# Xenopus laevis Vitellogenin-B2 (vtgb1.S) [A0A8J0V274]

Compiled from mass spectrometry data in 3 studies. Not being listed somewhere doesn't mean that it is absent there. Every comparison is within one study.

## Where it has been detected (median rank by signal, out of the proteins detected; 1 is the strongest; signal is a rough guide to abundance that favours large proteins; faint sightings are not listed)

animal cap blastomeres — rank 2 of 740 (1 study)
blastomeres — rank 3 of 100 (1 study)
oocytes — rank 1400 of 5100 (1 study)